Bos taurus Glandular kallikrein (KLK1)

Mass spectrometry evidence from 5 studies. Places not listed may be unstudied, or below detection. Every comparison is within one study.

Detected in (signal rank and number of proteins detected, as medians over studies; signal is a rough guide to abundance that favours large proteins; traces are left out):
• vitreous humor — rank 530 of 1200 (1 study)
• submandibular gland — rank 990 of 3100 (1 study)
• testis — rank 2400 of 4400 (1 study)
• kidney — rank 3300 of 5200 (1 study)

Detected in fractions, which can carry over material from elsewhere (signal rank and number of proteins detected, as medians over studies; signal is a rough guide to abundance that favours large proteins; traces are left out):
• oviduct, decellularized extracellular matrix — rank 340 of 2500 (1 study)
• ovarian cortex, decellularized extracellular matrix — rank 390 of 1900 (1 study)
• ovarian medulla, decellularized extracellular matrix — rank 440 of 2200 (1 study)

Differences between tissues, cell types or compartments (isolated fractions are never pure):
• endometrium vs oviduct [Bos taurus decellularized extracellular matrix]: 2.3× lower (n=10)